**TGOLN2 Uncharacterized protein, Canis lupus**

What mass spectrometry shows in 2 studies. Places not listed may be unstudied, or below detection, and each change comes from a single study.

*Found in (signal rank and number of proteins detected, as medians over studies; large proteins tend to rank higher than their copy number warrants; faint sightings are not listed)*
cerebrospinal fluid	#370 of 1000 (1 study)

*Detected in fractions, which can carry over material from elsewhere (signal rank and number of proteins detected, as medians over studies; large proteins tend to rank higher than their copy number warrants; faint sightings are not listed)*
jejunum, mucus	#520 of 3500 (1 study)
proximal colon, mucus	#580 of 3200 (1 study)
ileum, mucus	#650 of 3100 (1 study)
distal colon, mucus	#720 of 3600 (1 study)
duodenum, mucus	#690 of 3300 (1 study)

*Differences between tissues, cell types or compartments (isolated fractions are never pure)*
pooled cerebrospinal fluid from dogs | SEC fraction 3 (EV-enriched) vs intact CSF | 13× lower (n=3)
pooled cerebrospinal fluid from dogs | SEC fraction 3 vs SEC fraction 5 | 12× lower (n=3)